ipgm-1 (2,3-bisphosphoglycerate-independent phosphoglycerate mutase), Caenorhabditis elegans

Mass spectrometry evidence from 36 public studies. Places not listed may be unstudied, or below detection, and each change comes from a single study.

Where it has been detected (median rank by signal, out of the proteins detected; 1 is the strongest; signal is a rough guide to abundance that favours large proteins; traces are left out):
- dauer larva; rank 46 of 3100 (1 study)
- larva; rank 120 of 3300 (1 study)
- whole body; rank 320 of 4700 (11 studies, middle half 210 to 480)
- young adult; rank 270 of 3000 (4 studies, 200 to 450)
- whole organism; rank 330 of 4100 (6 studies, 270 to 540)
- whole animal; rank 350 of 4300 (5 studies, 120 to 440)
- L4 larva; rank 400 of 3800 (2 studies, 270 to 520)
- whole worm; rank 310 of 1400 (1 study)
- whole body (Caenorhabditis elegans with Salmonella enterica); rank 160 of 320 (1 study)
- embryo; rank 410 of 1900 (1 study)
- gonad; rank 490 of 2500 (1 study)
- adult worm; rank 510 of 2100 (1 study)
- germline; rank 360 of 720 (1 study)
- intestine; rank 700 of 2100 (1 study)
- gravid adult; rank 2300 of 3400 (1 study)

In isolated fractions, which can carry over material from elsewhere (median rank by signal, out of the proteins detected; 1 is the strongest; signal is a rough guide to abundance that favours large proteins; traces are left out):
- whole-animal lysate, soluble fraction; rank 120 of 4000 (1 study)
- whole-animal lysate, insoluble fraction; rank 240 of 2700 (1 study)
- whole animal, insoluble fraction; rank 330 of 3900 (1 study)
- L4 larva, mitochondria; rank 1300 of 5900 (1 study)

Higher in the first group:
- insoluble fraction of lysate from non-synchronized hsp-17 deletion Caenorhabditis elegans heated at 37 °C | added Sip1 vs no added chaperone | 2.9x (n=4)

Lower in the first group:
- insoluble protein aggregates from Caenorhabditis elegans | day 6 vs day 0, wild type | 2x (n=3)
- insoluble fraction of lysate from non-synchronized hsp-17 deletion Caenorhabditis elegans heated at 37 °C | added Hsp16.2 vs no added chaperone | 2.2x (n=4)
- whole 4-day-old adult Caenorhabditis elegans EG1285 unc-47p::GFP GABAergic reporter worms | 200 µg/mL silica nanoparticles vs water mock control | 1.6x (n=6)

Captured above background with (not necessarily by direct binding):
- GFP-Trap pull-downs from mitochondrial fractions of Caenorhabditis elegans day 1 adults | mitoUFD pull-down vs mitoGFP control pull-down | quantified only in mitoUFD bait (n=4)